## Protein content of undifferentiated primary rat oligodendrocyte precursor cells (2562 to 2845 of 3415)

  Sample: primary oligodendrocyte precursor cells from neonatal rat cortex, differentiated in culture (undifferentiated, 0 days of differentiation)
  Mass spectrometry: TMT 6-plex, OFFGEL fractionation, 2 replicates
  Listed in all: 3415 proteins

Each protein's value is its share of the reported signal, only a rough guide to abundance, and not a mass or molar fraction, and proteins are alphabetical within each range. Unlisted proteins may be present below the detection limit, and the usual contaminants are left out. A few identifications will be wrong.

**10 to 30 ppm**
L-aminoadipate-semialdehyde dehydrogenase-phosphopantetheinyl transferase (Aasdhppt); Abcf2 protein (Abcf2); Abhydrolase domain containing 3 (Predicted) (Abhd3); Actin-binding LIM protein 2 (Ablim2); Golgi resident protein GCP60 (Acbd3); Actin-like protein 6B (Actl6b); ARP10 actin-related protein 10 homolog (S. cerevisiae) (Actr10); Protein Ado (Ado); N(4)-(Beta-N-acetylglucosaminyl)-L-asparaginase (Aga); Protein argonaute (Ago3); Dol-P-Glc:Glc(2)Man(9)GlcNAc(2)-PP-Dol alpha-1,2-glucosyltransferase (Alg10b); Alpha-methylacyl-CoA racemase (Amacr); N-acetylglucosamine-6-phosphate deacetylase (Amdhd2).
Anaphase promoting complex subunit 1 (Predicted) (Anapc1); Mineralization regulator ANKH (Ankh); Ankrd40 protein (Ankrd40); Protein Ap3s2 (Ap3s2); Apolipoprotein D (Apod); Protein Apoo (Apoo); Protein Arhgef12 (Arhgef12); Protein Arih1 (Arih1); Damage-control phosphatase ARMT1 (Armt1); Phospholipid-transporting ATPase (Atp9a); BRISC and BRCA1-A complex member 1 (Babam1); BRCA2 and CDKN1A-interacting protein (Bccip); Bicaudal D homolog 2 (Drosophila), isoform CRA_a (Bicd2).
Complement component 1 Q subcomponent-binding protein, mitochondrial (C1qbp); Protein C2cd2l (C2cd2l); Adenylyl cyclase-associated protein 2 (Cap2); Carnosine N-methyltransferase (Carnmt1); Coiled-coil domain-containing protein 43 (Ccdc43); Protein Ccdc6 (Ccdc6); CD276 antigen (Cd276); Craniofacial development protein 1 (Cfdp1); Mitochondrial disaggregase (Clpb); Protein Cmip (Cmip); Canopy 4 homolog (Zebrafish) (Cnpy4); Ubiquinone biosynthesis O-methyltransferase, mitochondrial (Coq3); 2-methoxy-6-polyprenyl-1,4-benzoquinol methylase, mitochondrial (Coq5).
Carboxypeptidase E (Cpe); Cytoplasmic polyadenylation element binding protein 4 (Predicted) (Cpeb4); Cleavage and polyadenylation specificity factor 3 (Cpsf3); Crooked neck-like protein 1 (Crnkl1); Cysteine and glycine-rich protein 1 (Csrp1); CTTNBP2 N-terminal like (Predicted), isoform CRA_a (Cttnbp2nl); Homeobox protein cut-like 1 (Cux1); CWF19-like 1, cell cycle control (S. pombe) (Predicted) (Cwf19l1); Cytochrome b5 type B (Cyb5b); Dolichyl-diphosphooligosaccharide--protein glycosyltransferase subunit DAD1 (Dad1); DAZ associated protein 1 (Dazap1); Dephospho-CoA kinase domain-containing protein (Dcakd); DEAD (Asp-Glu-Ala-Asp) box polypeptide 18 (Ddx18).
DEAD (Asp-Glu-Ala-Asp) box polypeptide 47, isoform CRA_a (Ddx47); DENN domain-containing protein 11 (Dennd11); Protein Dhrs7 (Dhrs7); Dehydrogenase/reductase (SDR family) member 7 (Dhrs7l1); Protein Dip2a (Dip2a); DnaJ (Hsp40) homolog, subfamily B, member 1 (Predicted), isoform CRA_b (Dnajb1); LOC689593 protein (Dnajb2); DnaJ homolog subfamily C member 2 (Dnajc2); Dynamin-1 (Dnm1); Protein Dock10 (Dock10); Protein Dock4 (Dock4); Down syndrome critical region gene 3 (Predicted), isoform CRA_c (Dscr3); Peroxisomal bifunctional enzyme (Ehhadh).
Zinc phosphodiesterase ELAC protein 2 (Elac2); Engulfment and cell motility 2, ced-12 homolog (C. elegans), isoform CRA_b (Elmo2); Embigin (Emb); ER membrane protein complex subunit 3 (Emc3); E1A binding protein p400, isoform CRA_a (Ep400); ERGIC and golgi 3 (Predicted) (Ergic3); S-formylglutathione hydrolase (Esd); Exosome component 2 (Predicted) (Exosc2); Acyl-CoA 6-desaturase (Fads2); Fumarylacetoacetase (Fah); Protein Fam120b (Fam120b); Protein FAM162A (Fam162a); Protein Fbxo38 (Fbxo38).
Flap endonuclease 1 (Fen1); Filamin-C (Flnc); Protein Frg1l1 (Frg1l1); Protein Frmd4a (Frmd4a); Alpha-ketoglutarate-dependent dioxygenase FTO (Fto); Alpha-(1,6)-fucosyltransferase (Fut8); GA repeat binding protein, alpha (Predicted) (Gabpa); Cyclin-G-associated kinase (Gak); GATA zinc finger domain containing 2A (Gatad2a); Grancalcin (Predicted) (Gca); Glutaryl-Coenzyme A dehydrogenase (Predicted) (Gcdh); Ganglioside-induced differentiation-associated-protein 2 (Gdap2); Lactoylglutathione lyase (Glo1).
Cytokine-like nuclear factor N-PAC (Glyr1); GDP-mannose pyrophosphorylase B (Predicted), isoform CRA_a (Gmppb); Guanine nucleotide-binding protein-like 1 (Gnl1); Protein Golga3 (Golga3); Golgin subfamily A member 5 (Golga5); G protein-coupled receptor 155 (Predicted), isoform CRA_a (Gpr155); Glutamic pyruvate transaminase (Alanine aminotransferase) 2 (Predicted), isoform CRA_b (Gpt2); Glutamate receptor 3 (Gria3); Glutamate receptor 4 (Gria4); Glutathione S-transferase kappa 1 (Gstk1); Maleylacetoacetate isomerase (Gstz1); General transcription factor IIIC, polypeptide 5 (Gtf3c5); Hect (Homologous to the E6-AP (UBE3A) carboxyl terminus) domain and RCC1 (CHC1)-like domain (RLD) 2 (Predicted) (Herc2).
Protein Hid1 (Hid1); Histidine triad nucleotide binding protein 2 (Predicted), isoform CRA_a (Hint2); Heterogeneous nuclear ribonucleoprotein H2 (Hnrnph2); Hypoxanthine-guanine phosphoribosyltransferase (Hprt1); Interferon-related developmental regulator 1 (Ifrd1); Immunoglobulin superfamily, member 3 (Predicted) (Igsf3); Integrin-linked kinase-associated serine/threonine phosphatase 2C (Ilkap); Isochorismatase domain-containing protein 2 (Isoc2); Integrin beta (Itgb8); Protein Kbtbd11 (Kbtbd11); Potassium channel tetramerisation domain containing 3 (Kctd3); Protein Kifap3 (Kifap3); Kinesin light chain 2 (Predicted), isoform CRA_b (Klc2).
Ragulator complex protein LAMTOR1 (Lamtor1); La-related protein 7 (Larp7); Protein Lclat1 (Lclat1); Galectin-3 (Lgals3); Protein LOC100910755 (LOC100910755); Protein LOC100911256 (LOC100911256); Protein LOC100912534 (LOC100912534); Lysophosphatidylcholine acyltransferase 1 (Lpcat1); Protein Lrch3 (Lrch3); alpha-1,2-Mannosidase (Man1a1); alpha-1,2-Mannosidase (Man1a2); Alpha-mannosidase (Man2a2); Amine oxidase [flavin-containing] B (Maob).
Protein Mb21d2 (Mb21d2); Cell surface glycoprotein MUC18 (Mcam); DNA replication licensing factor MCM6 (Mcm6); Mucolipin 1 (Predicted), isoform CRA_a (Mcoln1); Malonyl-CoA decarboxylase, mitochondrial (Mlycd); Protein Mms19l (Mms19); Protein Mrpl19 (Mrpl19); Protein Mrps11 (Mrps11); Small ribosomal subunit protein uS15m (Mrps15); DNA mismatch repair protein Msh2 (Msh2); NADH-ubiquinone oxidoreductase chain 4 (Mt-nd4); Nars2 protein (Nars2); Nuclear cap-binding protein subunit 1 (Ncbp1).
Protein NDRG3 (Ndrg3); NADH dehydrogenase (Ubiquinone) 1 beta subcomplex, 6 (Predicted) (Ndufb6); Nebulin (Neb); Ubiquitin-like protein NEDD8 (Nedd8); Protein Nek9 (Nek9); Protein Neu4 (Neu4); Nuclear factor 1 A-type (Nfia); Deaminated glutathione amidase (Nit1); Omega-amidase NIT2 (Nit2); Protein LOC100910054 (Nkrfl); Protein Nol6 (Nol6); Aminopeptidase-like 1 (Predicted) (Npepl1); Protein Nrbp2 (Nrbp2).
Nuclear ubiquitous casein and cyclin-dependent kinase substrate 1 (Nucks1); Nudix (Nucleoside diphosphate linked moiety X)-type motif 12 (Predicted) (Nudt12); Protein Nup160 (Nup160); 2-oxoglutarate and iron-dependent oxygenase domain-containing protein 3 (Ogfod3); Oxysterol-binding protein (Osbpl5); Prolyl 3-hydroxylase 1 (P3h1); Protein Pbrm1 (Pbrm1); Protocadherin gamma c3 (Pcdhgc3); RGD1307041 protein (Pcid2); Protein Pdcd2l (Pdcd2l); Protein LOC100912106 (Pdcd5); Phosphodiesterase 6D, cGMP-specific, rod, delta (Predicted), isoform CRA_b (Pde6d); Pdk3 protein (Pdk3).
[Pyruvate dehydrogenase [acetyl-transferring]]-phosphatase 2, mitochondrial (Pdp2); Pyridoxal kinase (Pdxk); Peroxisomal biogenesis factor 11 beta (Pex11b); Peroxisomal membrane protein PEX14 (Pex14); Phosphatidylinositol glycan, class T (Predicted), isoform CRA_b (Pigt); Phosphoinositide 3-kinase regulatory subunit 4 (Pik3r4); Protein Pkp4 (Pkp4); 1-phosphatidylinositol 4,5-bisphosphate phosphodiesterase beta-1 (Plcb1); 1-phosphatidylinositol 4,5-bisphosphate phosphodiesterase gamma-1 (Plcg1); RNA-binding protein PNO1 (Pno1); Pyridoxine-5'-phosphate oxidase (Pnpo); Polymerase (DNA-directed), delta interacting protein 3 (Predicted), isoform CRA_a (Poldip3); Serum paraoxonase/arylesterase 2 (Pon2).
Calcineurin subunit B type 1 (Ppp3r1); Palmitoyl-protein thioesterase 1 (Ppt1); Peptidylprolyl isomerase domain and WD repeat containing 1 (Predicted) (Ppwd1); Protein arginine N-methyltransferase 3 (Prmt3); PRP4 pre-mRNA processing factor 4 homolog (Yeast) (Prpf4); Receptor-type tyrosine-protein phosphatase epsilon (Ptpre); Protein Ptrhd1 (Ptrhd1); Protein Rab2b (Rab2b); Protein Rab33b (Rab33b); Rab3 GTPase-activating protein non-catalytic subunit (Rab3gap2); Rab GTPase-binding effector protein 2 (Rabep2); Rabgef1 protein (Rabgef1); Protein Rapgef1 (Rapgef1).
Protein Rb1cc1 (Rb1cc1); Protein Rbm26 (Rbm26); All-trans-retinol 13,14-reductase (Retsat); Protein RGD1306271 (RGD1306271); Protein RGD1307235 (RGD1307235); Protein RGD1310429 (RGD1310429); Replication protein A subunit (Rpa1); Protein Rpl22l2 (Rpl22l2); Small ribosomal subunit protein uS19 (Rps15); Protein Samd4b (Samd4b); NAD(+) hydrolase SARM1 (Sarm1); LOC691036 protein (Sbf2); Secretory carrier-associated membrane protein 5 (Scamp5).
Protein Scfd2 (Scfd2); Scrapie-responsive protein 1 (Scrg1); 45 kDa calcium-binding protein (Sdf4); Protein Sema3e (Sema3e); Histone-lysine N-methyltransferase SETD7 (Setd7); SH3 domain-binding protein 4 (Sh3bp4); Nucleotide exchange factor SIL1 (Sil1); Solute carrier family 12 member 4 (Slc12a4); Solute carrier family 12 member 7 (Slc12a7); Excitatory amino acid transporter 3 (Slc1a1); Zinc transporter 7 (Slc30a7); Sodium-coupled neutral amino acid transporter 3 (Slc38a3); Protein Slc7a11 (Slc7a11).
Protein Slirp (Slirp); Mothers against decapentaplegic homolog 4 (Smad4); SWI/SNF-related matrix-associated actin-dependent regulator of chromatin subfamily E member 1 (Smarce1); Structural maintenance of chromosomes protein (Smc4); Clathrin coat assembly protein AP180 (Snap91); Protein Snrpd1 (Snrpd1); Snx14 protein (Snx14); Protein Srgap3 (Srgap3); Serine racemase (Srr); FUS interacting protein (Serine-arginine rich) 1 (Srsf10); Protein Srsf4 (Srsf4); Protein Stag2 (Stag2); Protein Stk25 (Stk25).
Syntaxin-18 (Stx18); Syntaxin-5 (Stx5); Protein Tab1 (Tab1); Protein Tacc1 (Tacc1); Protein TANC2 (Tanc2); Protein Fam115a (Tcaf1); Protein Thumpd3 (Thumpd3); Mitochondrial import inner membrane translocase subunit Tim13 (Timm13); Mitochondrial import inner membrane translocase subunit Tim8 A (Timm8a); Protein Tmcc3 (Tmcc3); Transmembrane protein 135 (Tmem135); Protein Tmem201 (Tmem201); Sigma intracellular receptor 2 (Tmem97).
Protein Tnpo3 (Tnpo3); Torsin-1A (Tor1a); EKC/KEOPS complex subunit Tprkb (Tprkb); TRAF-type zinc finger domain-containing protein 1 (Trafd1); Protein Trappc11 (Trappc11); Protein Trappc12 (Trappc12); Trafficking protein particle complex subunit 13 (Trappc13); Tripartite motif-containing protein 3 (Trim3); Protein Trim36 (Trim36); Protein Trmt1 (Trmt1); Hamartin (Tsc1); TSC22 domain family protein 4 (Tsc22d4/Tsc22d3); Protein Ttc27 (Ttc27).
Protein U2surp (U2surp); Ubiquitin-associated protein 1 (Ubap1); NEDD8-conjugating enzyme UBE2F (Ube2f); Ubiquitin conjugation factor E4 A (Ube4a); Ubiquilin-1 (Ubqln1); Nucleolar transcription factor 1 (Ubtf); E3 UFM1-protein ligase 1 (Ufl1); Cytochrome b-c1 complex subunit 6, mitochondrial (Uqcrh); Use1 protein (Use1); Ubiquitin carboxyl-terminal hydrolase 46 (Usp46/Usp12); Protein Vash1 (Vash1); Spermatogenesis-defective protein 39 homolog (Vipas39); Very low-density lipoprotein receptor (Vldlr).
Protein Vps13a (Vps13a); Protein Vps39 (Vps39); Vacuolar protein sorting-associated protein 45 (Vps45); Protein Vps51 (Vps51); Protein Vwa8 (Vwa8); Ribosome biogenesis protein WDR12 (Wdr12); Protein Wdr37 (Wdr37); Protein Wdr45b (Wdr45b); Zinc finger CCCH-type antiviral protein 1 (Zc3hav1); Protein Zmiz1 (Zmiz1); Uncharacterized protein (Zzef1).